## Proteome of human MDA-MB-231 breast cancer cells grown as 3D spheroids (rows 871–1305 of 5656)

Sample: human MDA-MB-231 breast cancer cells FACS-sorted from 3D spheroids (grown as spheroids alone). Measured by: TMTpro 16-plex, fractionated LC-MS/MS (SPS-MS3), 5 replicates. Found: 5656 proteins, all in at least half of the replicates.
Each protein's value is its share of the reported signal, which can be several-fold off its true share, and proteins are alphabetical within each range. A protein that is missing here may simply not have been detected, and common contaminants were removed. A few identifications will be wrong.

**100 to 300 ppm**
gene	protein_id
A0A590UJN4	A0A590UJN4
AACS	Q86V21
ACAA2	P42765
ACAT2	Q9BWD1
ACBD6	Q9BR61
ACOT9	Q9Y305
ACTL6A	O96019
ACYP1	P07311
ADAR	P55265
ADD1	P35611
ADD3	Q9UEY8
ADH5	P11766
ADNP	Q9H2P0
ADSS2	P30520
AFDN	P55196
AGL	P35573
AIP	O00170
AK2	P54819
AK4	P27144
AK5	Q9Y6K8
AKAP8L	Q9ULX6
AKR1C2	P52895
AKR1C3	P42330
AKR7A2	O43488
ALCAM	Q13740
ANLN	Q9NQW6
ANXA11	P50995
AP3D1	O14617
APEH	P13798
ARF1	P84077
ARHGAP29	Q52LW3
ARHGEF1	Q92888
ARHGEF2	Q92974
ARID1A	O14497
ARPC5	O15511
ATP5PO	P48047
ATP6V1B2	P21281
ATP6V1C1	P21283
ATXN10	Q9UBB4
BCAT2	O15382
BICD2	Q8TD16
BLVRA	P53004
BLVRB	P30043
BOP1	Q14137
BPNT1	O95861
BUB3	O43684
CANX	P27824
CAPNS1	P04632
CAPZA1	P52907
CARS2	Q9HA77
CAVIN3	Q969G5
CBX1	P83916
CBX3	Q13185
CC2D1A	Q6P1N0
CCAR1	Q8IX12
CCDC50	Q8IVM0
CDC73	Q6P1J9
CENPF	P49454
CEP170	Q5SW79
CEP250	Q9BV73
CGAS	Q8N884
CHMP2A	O43633
CIP2A	Q8TCG1
CKAP4	Q07065
CLNS1A	P54105
CLPP	Q16740
CLPX	O76031
CNN2	Q99439
COLGALT1	Q8NBJ5
COPS6	Q7L5N1
COPZ1	P61923
COTL1	Q14019
CPD	O75976
CPNE3	O75131
CPSF3	Q9UKF6
CRK	P46108
CRKL	P46109
CSNK2A2	P19784
CTR9	Q6PD62
CTSA	P10619
CTSB	P07858
CTSZ	Q9UBR2
CTTNBP2NL	Q9P2B4
CUL1	Q13616
CUL5	Q93034
CYRIB	Q9NUQ9
CZIB	Q9NWV4
DBN1	Q16643
DBNL	Q9UJU6
DDX19A	Q9NUU7
DDX54	Q8TDD1
DDX6	P26196
DEK	P35659
DNAJC13	O75165
DNAJC3	Q13217
DNMBP	Q6XZF7
DNPEP	Q9ULA0
DPYD	Q12882
DRG1	Q9Y295
DTYMK	P23919
ECI2	O75521
EHBP1L1	Q8N3D4
EHD3	Q9NZN3
EIF1AY	O14602
EIF2B1	Q14232
EIF2B2	P49770
EIF2S3	P41091
EIF3J	O75822
EIF4E	P06730
EIF4G3	A0A0A0MSA7
EIF5B	O60841
EIF6	P56537
ELAC2	Q9BQ52
ELMO2	Q96JJ3
EML4	Q9HC35
ENAH	Q8N8S7
ENO2	P09104
EPS15	P42566
EPS15L1	Q9UBC2
EPS8	Q12929
ERBIN	Q96RT1
EWSR1	Q01844
EXOC1	Q9NV70
FAF1	Q9UNN5
FAM91A1	Q658Y4
FARSA	Q9Y285
FDPS	P14324
FERMT2	Q96AC1
FHL2	Q14192
FKBP15	Q5T1M5
FKBP2	P26885
FNBP1	Q96RU3
FNTB	P49356
FSCN1	Q16658
FXR2	P51116
GBF1	Q92538
GBP2	P32456
GEMIN5	Q8TEQ6
GFM1	Q96RP9
GIGYF2	Q6Y7W6
GNAS	Q5JWF2
GNS	P15586
GOLGA2	Q08379
GORASP2	Q9H8Y8
GPD2	P43304
GRB2	P62993
GRHPR	Q9UBQ7
GSDME	O60443
GTPBP4	Q9BZE4
H1-3	P16402
H2AC6	Q93077
HADH	Q16836
HEXIM1	O94992
HIBADH	P31937
HK2	P52789
HLA-A	P04439
HNRNPA0	Q13151
HOOK3	Q86VS8
HPRT1	P00492
HSD17B10	Q99714
HSDL2	Q6YN16
HSPA4L	O95757
HSPA6	P17066
HTATSF1	O43719
HTRA2	O43464
IFI16	Q16666
IFIT1	P09914
ILK	Q13418
IQGAP3	Q86VI3
ITGA2	P17301
ITGA3	P26006
ITGA6	P23229
ITSN2	Q9NZM3
IWS1	Q96ST2
KDM1A	O60341
KIF11	P52732
KIF13B	Q9NQT8
KIFBP	Q96EK5
KLC4	Q9NSK0
LIG1	P18858
LIMCH1	Q9UPQ0
LRPAP1	P30533
LRRC40	Q9H9A6
LRRC47	Q8N1G4
LRRFIP1	Q32MZ4
LSM2	Q9Y333
LSM6	P62312
MAD1L1	Q9Y6D9
MAGED2	Q9UNF1
MAGOHB	Q96A72
MAP1S	Q66K74
MAT2B	Q9NZL9
MCTS1	Q9ULC4
ME1	P48163
MMP14	P50281
MMUT	P22033
MRE11	P49959
MRPL1	Q9BYD6
MRPS22	P82650
MRPS35	P82673
MRPS7	Q9Y2R9
MYDGF	Q969H8
MYEF2	A0A0A0MR39
MYG1	Q9HB07
MYL6	P60660
NAE1	Q13564
NAGK	Q9UJ70
NANS	Q9NR45
NAPA	P54920
NASP	P49321
NBN	O60934
NCAPD2	Q15021
NCAPH	Q15003
NCKAP1	Q9Y2A7
NCOR2	Q9Y618
NDUFS2	O75306
NEDD4L	Q96PU5
NELFB	Q8WX92
NELFE	P18615
NEXN	Q0ZGT2
NFKB2	Q00653
NIBAN1	Q9BZQ8
NIPSNAP3A	Q9UFN0
NKRF	O15226
NLN	Q9BYT8
NMI	Q13287
NMT1	P30419
NNMT	P40261
NOC2L	Q9Y3T9
NOLC1	Q14978
NOP2	P46087
NRDC	O43847
NSFL1C	Q9UNZ2
NT5DC1	Q5TFE4
NUDCD3	Q8IVD9
NUDT5	Q9UKK9
NUFIP2	Q7Z417
NUP133	Q8WUM0
NUP155	O75694
NUP205	Q92621
NUP214	P35658
NUP85	Q9BW27
NXF1	Q9UBU9
NXN	Q6DKJ4
OGA	O60502
OGFR	Q9NZT2
OGT	O15294
OPTN	Q96CV9
PACS1	Q6VY07
PAF1	Q8N7H5
PAPSS1	O43252
PARP4	Q9UKK3
PCBP2	Q15366
PCYT1A	P49585
PDCD11	Q14690
PDCD5	O14737
PDLIM7	Q9NR12
PDS5A	Q29RF7
PDXDC1	Q6P996
PFKM	P08237
PGM2	Q96G03
PGM3	O95394
PICALM	Q13492
PLAA	Q9Y263
PLCG1	P19174
PLD3	Q8IV08
PML	P29590
PMM2	O15305
PMPCA	Q10713
POFUT1	Q9H488
PPA1	Q15181
PPCS	Q9HAB8
PPFIA1	Q13136
PPFIBP1	Q86W92
PPIE	Q9UNP9
PPIL1	Q9Y3C6
PPM1A	P35813
PPP1CA	P62136
PPP1R7	Q15435
PPP3CB	P16298
PPP5C	P53041
PPP6R3	Q5H9R7
PREP	P48147
PRIM2	P49643
PRKAR1A	P10644
PRKAR2A	P13861
PRPF3	O43395
PRPF6	O94906
PRPS2	P11908
PRRC2A	P48634
PSMA2	P25787
PSMA4	P25789
PSMB3	P49720
PSMB4	P28070
PSMB5	P28074
PSMD4	P55036
PSMD5	Q16401
PTGES2	Q9H7Z7
PTK2	Q05397
PTPA	Q15257
PTPN12	Q05209
PUS7	Q96PZ0
PWP2	Q15269
RAB14	P61106
RAB3GAP2	Q9H2M9
RAB5C	P51148
RAB6A	P20340
RABGAP1	Q9Y3P9
RAD21	O60216
RAI14	Q9P0K7
RANBP1	P43487
RANBP3	Q9H6Z4
RAP1GDS1	P52306
RB1	P06400
RBBP4	Q09028
RBBP7	Q16576
RBM22	Q9NW64
RBM3	P98179
RBM42	Q9BTD8
RBM47	A0AV96
RFC4	P35249
RHEB	Q15382
RHOC	P08134
RIF1	Q5UIP0
RMDN1	Q96DB5
RNF213	Q63HN8
RNF214	Q8ND24
RNF40	O75150
RNMT	O43148
RNPS1	Q15287
RO60	P10155
RPAP3	Q9H6T3
RPL12	P30050
RPL26	P61254
RPL30	P62888
RPL34	P49207
RPL38	P63173
RPL8	P62917
RPRD1B	Q9NQG5
RPS12	P25398
RPS24	P62847
RPS25	P62851
RPS6KA1	Q15418
RPS6KA3	P51812
RRM2	P31350
RSF1	Q96T23
RSL1D1	O76021
RTF1	Q92541
S100A13	Q99584
S100A6	P06703
SAFB	Q15424
SAR1B	Q9Y6B6
SBDS	Q9Y3A5
SCRN1	Q12765
SDF4	Q9BRK5
SDHB	P21912
SEC23B	Q15437
SEC24C	P53992
SEPTIN8	Q92599
SETD3	Q86TU7
SETD7	Q8WTS6
SF3A2	Q15428
SH3GL1	Q99961
SH3GLB2	Q9NR46
SHTN1	A0MZ66
SLC4A1AP	Q9BWU0
SMARCA4	P51532
SMG9	Q9H0W8
SMS	P52788
SNRPA1	P09661
SNX5	Q9Y5X3
SORBS3	O60504
SPECC1L	Q69YQ0
SPR	P35270
SRP72	O76094
SRRM1	Q8IYB3
SRSF2	Q01130
SRSF5	Q13243
STK10	O94804
STRN	O43815
STXBP2	Q15833
SUGP1	Q8IWZ8
SUMF2	Q8NBJ7
SYAP1	Q96A49
SYNE2	Q8WXH0
SYNM	O15061
TAF15	Q92804
TBC1D13	Q9NVG8
TBC1D15	Q8TC07
TBC1D4	O60343
THBS1	P07996
THOC1	Q96FV9
TNFAIP2	Q03169
TNPO1	Q92973
TP53	P04637
TPM4	P67936
TPX2	Q9ULW0
TRAF2	Q12933
TRIM16	O95361
TRIO	O75962
TRMT10C	Q7L0Y3
TRNT1	Q96Q11
TSG101	Q99816
TSNAX	Q99598
TTC38	Q5R3I4
TUBA4A	P68366
TUBG1	P23258
TWF1	Q12792
TWF2	Q6IBS0
UBE2K	P61086
UBE2L3	P68036
UBE2O	Q9C0C9
UBE2V1	Q13404
UCHL5	Q9Y5K5
UFC1	Q9Y3C8
UGP2	Q16851
UMPS	P11172
UNC45A	Q9H3U1
UQCRC1	P31930
UQCRC2	P22695
USP10	Q14694
USP39	Q53GS9
USP47	Q96K76
VASP	P50552
VDAC1	P21796
VPS35	Q96QK1
VPS45	Q9NRW7
WAPL	Q7Z5K2
WDR12	Q9GZL7
WNK1	Q9H4A3
YWHAQ	P27348
ZC3H4	Q9UPT8
ZCCHC8	Q6NZY4
ZMYND8	Q9ULU4
ZPR1	O75312